## Proteome of mouse hippocampus from 5xFAD and control males (rows 1–337 of 4054)

The hippocampus was dissected from male 5xFAD mice and non-transgenic littermate controls at 2 and 4 months of age and analysed by label-free proteomics, with all animals pooled here. 5xFAD mice express human APP and PSEN1 carrying five familial Alzheimer's disease mutations and accumulate amyloid-beta from early adulthood. Brains were not perfused before dissection.

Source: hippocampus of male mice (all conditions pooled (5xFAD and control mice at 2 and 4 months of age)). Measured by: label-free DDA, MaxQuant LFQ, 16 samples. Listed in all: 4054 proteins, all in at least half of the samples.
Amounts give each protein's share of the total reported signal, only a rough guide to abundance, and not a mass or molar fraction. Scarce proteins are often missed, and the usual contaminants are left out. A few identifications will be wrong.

| gene | accession | share (ppm) |
| --- | --- | --- |
| Atp1a3 | Q6PIC6 | 17000 |
| Tuba1b | P05213 | 14000 |
| Sptan1 | A3KGU7 | 14000 |
| Actb | P60710 | 14000 |
| Tubb4b | P68372 | 14000 |
| Gapdh | P16858 | 12000 |
| Mbp | P04370 | 11000 |
| Aldoa | P05064 | 9400 |
| Atp5f1a | Q03265 | 9200 |
| Cltc | Q68FD5 | 9200 |
| Dpysl2 | O08553 | 8600 |
| Camk2a | P11798 | 8300 |
| Pkm | P52480 | 7800 |
| Ywhaz | P63101 | 7800 |
| Sptbn1 | Q62261 | 7600 |
| Hspa8 | P63017 | 7400 |
| Ckb | Q04447 | 6800 |
| Atp5f1b | P56480 | 6700 |
| Nsf | P46460 | 6300 |
| Mdh2 | P08249 | 6200 |
| Cnp | P16330 | 6200 |
| Eno1 | P17182 | 5900 |
| Slc25a4 | P48962 | 5500 |
| Dnm1 | P39053 | 5300 |
| Syn1 | O88935 | 5300 |
| Plp1 | P60202 | 5200 |
| Atp1b1 | P14094 | 4900 |
| Got2 | P05202 | 4800 |
| Map2 | P20357 | 4800 |
| Stxbp1 | O08599 | 4700 |
| Calm1 | Q3UKW2 | 4500 |
| Hk1 | P17710 | 4300 |
| Slc1a2 | P43006 | 4300 |
| Aco2 | Q99KI0 | 4300 |
| Basp1 | Q91XV3 | 4200 |
| Pgk1 | P09411 | 4100 |
| Map1a | Q9QYR6 | 3900 |
| Tpi1 | P17751 | 3900 |
| Ppp3ca | P63328 | 3800 |
| Hsp90ab1 | P11499 | 3800 |
| Glul | P15105 | 3700 |
| Ywhag | P61982 | 3700 |
| Gpi | P06745 | 3700 |
| Nefm | P08553 | 3600 |
| Sptbn2 | Q68FG2 | 3600 |
| Eef1a1 | P10126 | 3500 |
| H2bc4/H2bc9/H2bc18/… | Q6ZWY9 | 3400 |
| Gnao1 | P18872 | 3400 |
| Dync1h1 | Q9JHU4 | 3400 |
| H4c1 | P62806 | 3400 |
| Atp6v1a | P50516 | 3300 |
| Eno2 | P17183 | 3200 |
| Mdh1 | P14152 | 3200 |
| Atp2b1 | G5E829 | 3100 |
| Ywhae | P62259 | 3100 |
| Gfap | P03995 | 3000 |
| Atp1a2 | Q6PIE5 | 3000 |
| Camk2b | P28652 | 3000 |
| Tubb2a | Q7TMM9 | 2900 |
| Cfl1 | P18760 | 2900 |
| Ank2 | S4R249 | 2800 |
| Vdac1 | Q60932 | 2800 |
| Alb | P07724 | 2700 |
| Atp6v1b2 | P62814 | 2700 |
| Gpm6a | P35802 | 2600 |
| Syt1 | P46096 | 2600 |
| Ap2b1 | Q9DBG3 | 2600 |
| Snap25 | P60879 | 2500 |
| Snca | O55042 | 2500 |
| Hnrnpa2b1 | O88569 | 2400 |
| Hsp90aa1 | P07901 | 2400 |
| Crmp1 | Q6P1J1 | 2400 |
| Hspd1 | P63038 | 2400 |
| Nefl | P08551 | 2400 |
| H2ac20/Hist2h2aa1/H2aj | Q64523 | 2300 |
| Atp1a1 | Q8VDN2 | 2300 |
| Ina | P46660 | 2300 |
| Idh3a | Q9D6R2 | 2300 |
| Got1 | P05201 | 2200 |
| Aldoc | P05063 | 2200 |
| Ncam1 | P13595 | 2200 |
| Ldhb | P16125 | 2200 |
| Syn2 | Q64332 | 2200 |
| Stx1b | P61264 | 2100 |
| Ppia | P17742 | 2100 |
| Cplx2 | P84086 | 2100 |
| Bsn | O88737 | 2100 |
| Uchl1 | Q9R0P9 | 2000 |
| Ncdn | Q9Z0E0 | 2000 |
| Uqcrc2 | Q9DB77 | 2000 |
| Gdi1 | P50396 | 2000 |
| Gnb1 | P62874 | 1900 |
| Gap43 | P06837 | 1900 |
| Pgam1 | Q9DBJ1 | 1900 |
| Mapt | P10637 | 1900 |
| Sod1 | P08228 | 1900 |
| Ap2a1 | P17426 | 1900 |
| Slc25a3 | Q8VEM8 | 1900 |
| Cs | Q9CZU6 | 1800 |
| Uqcrc1 | Q9CZ13 | 1800 |
| Pygb | Q8CI94 | 1800 |
| Rps27a/Ubb/Ubc | P62983 | 1800 |
| Thy1 | P01831 | 1800 |
| Plec | Q9QXS1 | 1700 |
| Uba1 | Q02053 | 1700 |
| Ppp2r1a | Q76MZ3 | 1700 |
| Immt | Q8CAQ8 | 1700 |
| Ckmt1 | P30275 | 1700 |
| Atp5f1c | Q91VR2 | 1700 |
| Septin5 | Q9Z2Q6 | 1700 |
| Tpm3 | D3Z6I8 | 1700 |
| Map1b | P14873 | 1700 |
| Glud1 | P26443 | 1600 |
| Atp6v0a1 | Q9Z1G4 | 1600 |
| Synj1 | Q8CHC4 | 1600 |
| Septin7 | E9Q1G8 | 1600 |
| Arf1/Arf3 | P84078 | 1600 |
| Hpca | P84075 | 1600 |
| Tppp | Q7TQD2 | 1500 |
| Syngap1 | F6SEU4 | 1500 |
| Pacsin1 | Q61644 | 1500 |
| Cntn1 | P12960 | 1500 |
| Pfkm | P47857 | 1500 |
| Map6 | Q7TSJ2 | 1500 |
| Idh3b | Q91VA7 | 1500 |
| Vdac2 | Q60930 | 1500 |
| Nme2 | Q01768 | 1500 |
| Prkcg | P63318 | 1500 |
| Ap2m1 | P84091 | 1400 |
| Tmsb4x | P20065 | 1400 |
| Gpd2 | Q64521 | 1400 |
| Cadps | Q80TJ1 | 1400 |
| Snap91 | Q61548 | 1400 |
| Hspa4 | Q61316 | 1400 |
| Atp5pb | Q9CQQ7 | 1400 |
| Ldha | P06151 | 1400 |
| Dld | O08749 | 1400 |
| Sh3gl2 | Q62420 | 1400 |
| Atp2a2 | O55143 | 1400 |
| Atp5po | Q9DB20 | 1400 |
| Cap1 | P40124 | 1400 |
| Ap2a2 | P17427 | 1400 |
| Tubb3 | Q9ERD7 | 1300 |
| Sv2a | Q9JIS5 | 1300 |
| Napb | P28663 | 1300 |
| Eef2 | P58252 | 1300 |
| Atp6v1e1 | P50518 | 1300 |
| Pdha1 | P35486 | 1300 |
| Vsnl1 | P62761 | 1300 |
| Gstm1 | P10649 | 1300 |
| Syp | Q62277 | 1300 |
| Vcp | Q01853 | 1300 |
| Ca2 | P00920 | 1300 |
| Crym | O54983 | 1300 |
| Slc25a12 | Q8BH59 | 1300 |
| Sdha | Q8K2B3 | 1200 |
| Rtn1 | Q8K0T0 | 1200 |
| Myh10 | Q5SV64 | 1200 |
| Prdx5 | P99029 | 1200 |
| Arpc2 | Q9CVB6 | 1200 |
| Ywhah | P68510 | 1200 |
| Tubb4a | Q9D6F9 | 1200 |
| Hspa12a | Q8K0U4 | 1200 |
| Stip1 | Q60864 | 1200 |
| Eef1a2 | P62631 | 1200 |
| Ppp3r1 | Q63810 | 1200 |
| Myo5a | Q99104 | 1200 |
| Cend1 | Q9JKC6 | 1100 |
| Tkt | P40142 | 1100 |
| Atp5if1 | O35143 | 1100 |
| Hnrnpk | P61979 | 1100 |
| Rab3a | P63011 | 1100 |
| Tuba1a | P68369 | 1100 |
| Slc1a3 | P56564 | 1100 |
| H1-2 | P15864 | 1100 |
| Dbn1 | Q9QXS6 | 1100 |
| Ywhab | Q9CQV8 | 1100 |
| Pclo | Q9QYX7 | 1100 |
| Epb41l3 | Q9WV92 | 1100 |
| Nckap1 | P28660 | 1100 |
| Vdac3 | Q60931 | 1100 |
| Rac1 | P63001 | 1100 |
| H3c2 | P84228 | 1000 |
| Mapk1 | P63085 | 1000 |
| Mif | P34884 | 1000 |
| Fh | P97807 | 1000 |
| Add1 | Q9QYC0 | 1000 |
| Fasn | P19096 | 1000 |
| Slc25a22 | Q9D6M3 | 1000 |
| Wdr1 | O88342 | 1000 |
| Sucla2 | Q9Z2I9 | 1000 |
| Dlg4 | Q62108 | 990 |
| Cand1 | Q6ZQ38 | 980 |
| Pfkp | Q9WUA3 | 980 |
| Hnrnpa3 | Q8BG05 | 980 |
| Cyfip2 | Q5SQX6 | 980 |
| Prdx6 | O08709 | 970 |
| Coro1a | O89053 | 970 |
| Ogdh | Q60597 | 970 |
| Ndufs1 | Q91VD9 | 970 |
| Cpne6 | Q9Z140 | 970 |
| Sncb | Q91ZZ3 | 960 |
| Cox4i1 | P19783 | 960 |
| Amph | Q7TQF7 | 960 |
| Tnr | Q8BYI9 | 950 |
| Arpc1a | Q9R0Q6 | 940 |
| Gria2 | P23819 | 940 |
| Atp6v1c1 | Q9Z1G3 | 930 |
| Pebp1 | P70296 | 930 |
| Hspa9 | P38647 | 930 |
| Dmxl2 | Q8BPN8 | 930 |
| Sirt2 | Q8VDQ8 | 920 |
| Cracdl | E9Q3M9 | 910 |
| Abat | P61922 | 910 |
| Nptn | P97300 | 910 |
| Acot7 | Q91V12 | 910 |
| Oxct1 | Q9D0K2 | 910 |
| Sod2 | P09671 | 900 |
| Cldn11 | Q60771 | 900 |
| Acat1 | Q8QZT1 | 900 |
| Slc12a5 | Q91V14 | 900 |
| Atp2b2 | Q9R0K7 | 900 |
| Slc25a5 | P51881 | 890 |
| Camkv | Q3UHL1 | 890 |
| Slc17a7 | Q3TXX4 | 890 |
| Prkcb | P68404 | 880 |
| Tuba4a | P68368 | 880 |
| Map2k1 | P31938 | 870 |
| Calr | P14211 | 860 |
| Dpysl5 | Q9EQF6 | 860 |
| Slc25a11 | Q9CR62 | 860 |
| Bin1 | O08539 | 850 |
| Prdx2 | Q61171 | 850 |
| Pfkl | P12382 | 840 |
| Dnm1l | Q8K1M6 | 840 |
| Uqcrfs1 | Q9CR68 | 840 |
| Clta | O08585 | 840 |
| Pdia3 | P27773 | 830 |
| Gls | D3Z7P3 | 830 |
| Dlat | Q8BMF4 | 830 |
| Tufm | Q8BFR5 | 820 |
| Srcin1 | Q9QWI6 | 820 |
| Epb41l1 | A2AUK5 | 820 |
| Pdhb | Q9D051 | 820 |
| Cox6c | Q9CPQ1 | 810 |
| Atp5pd | Q9DCX2 | 810 |
| Gstm5 | P48774 | 810 |
| Phb2 | O35129 | 810 |
| Gprin1 | Q3UNH4 | 800 |
| Prdx1 | P35700 | 800 |
| Rab1a | P62821 | 790 |
| Rtn4 | Q99P72 | 770 |
| Fscn1 | Q61553 | 770 |
| Map4 | E9PZ43 | 770 |
| Ahcyl1 | Q80SW1 | 770 |
| Oxr1 | Q4KMM3 | 760 |
| Add2 | Q9QYB8 | 760 |
| Septin3 | Q9Z1S5 | 760 |
| Atp1b2 | P14231 | 750 |
| Actn4 | P57780 | 750 |
| Hsph1 | Q61699 | 750 |
| Atp6v1h | Q8BVE3 | 750 |
| Gstp1/Gstp2 | P19157 | 750 |
| Gdi2 | Q61598 | 740 |
| Opa1 | P58281 | 740 |
| Cycs | P62897 | 740 |
| Gatd3 | Q9D172 | 740 |
| Hspe1 | Q64433 | 740 |
| Icam5 | Q60625 | 730 |
| Gnaq | P21279 | 730 |
| Dnajc5 | P60904 | 730 |
| Actr2 | P61161 | 730 |
| Actr3 | Q99JY9 | 730 |
| Dlg2 | Q91XM9 | 730 |
| Apoe | P08226 | 720 |
| Rab6a | P35279 | 720 |
| Arpc4 | P59999 | 710 |
| Capzb | P47757 | 710 |
| Atp6v0d1 | P51863 | 710 |
| Ywhaq | P68254 | 710 |
| Psd3 | Q2PFD7 | 700 |
| Matr3 | Q8K310 | 700 |
| Actc1/Acta1 | P68033 | 700 |
| Cct8 | P42932 | 700 |
| Cox5a | P12787 | 700 |
| Cct4 | P80315 | 690 |
| Cox5b | P19536 | 690 |
| Lsamp | Q8BLK3 | 690 |
| Ndufa8 | Q9DCJ5 | 690 |
| Rtn3 | Q9ES97 | 680 |
| Slc8a2 | Q8K596 | 680 |
| Hspa5 | P20029 | 680 |
| Capza2 | P47754 | 680 |
| Cct2 | P80314 | 680 |
| Mtco2 | P00405 | 680 |
| Nfasc | E9PW06 | 680 |
| Sirpa | P97797 | 680 |
| Cttn | Q60598 | 680 |
| Atp2b3 | A2ALL9 | 680 |
| Npepps | Q11011 | 670 |
| Septin11 | Q8C1B7 | 670 |
| Tubb5 | P99024 | 660 |
| Actn1 | Q7TPR4 | 660 |
| Vapa | Q9WV55 | 660 |
| Ndrg2 | Q9QYG0 | 660 |
| Wdr7 | Q920I9 | 660 |
| Gnb2 | P62880 | 650 |
| Plcb1 | Q9Z1B3 | 650 |
| Pura | P42669 | 640 |
| Canx | P35564 | 640 |
| Rhoa | Q9QUI0 | 640 |
| Dpp6 | Q80VM5 | 630 |
| Slc3a2 | P10852 | 630 |
| Dpysl3 | Q62188 | 630 |
| Tceal5 | Q8CCT4 | 630 |
| Vamp2 | P63044 | 620 |
| Opcml | Q6DFY2 | 620 |
| Ppp1ca | P62137 | 620 |
| Fabp5 | Q05816 | 610 |
| Vps35 | Q9EQH3 | 610 |
| Actbl2 | Q8BFZ3 | 610 |
| Nefh | P19246 | 610 |
| Cisd1 | Q91WS0 | 600 |
| Gnai1 | B2RSH2 | 600 |
| Aldh5a1 | Q8BWF0 | 600 |
| Ran | P62827 | 600 |
| Rab10 | P61027 | 600 |
| Ndufa4 | Q62425 | 600 |
| Ndufa9 | Q9DC69 | 600 |
| Ncan | P55066 | 590 |
| Suclg1 | Q9WUM5 | 590 |
| Eif4a2 | P10630 | 590 |
| Idh3g | P70404 | 590 |
| Fth1 | P09528 | 590 |
| Rap1gds1 | E9Q912 | 580 |
| Dlst | Q9D2G2 | 580 |
| Ptprz1 | B9EKR1 | 580 |

Neuronal and synaptic proteins dominate the top, including Atp1a3, Camk2a, Nsf, dynamin-1 and synapsin-1, alongside glycolytic and mitochondrial enzymes. Myelin basic protein and other myelin proteins rank high, reflecting the white-matter tracts included with the hippocampus.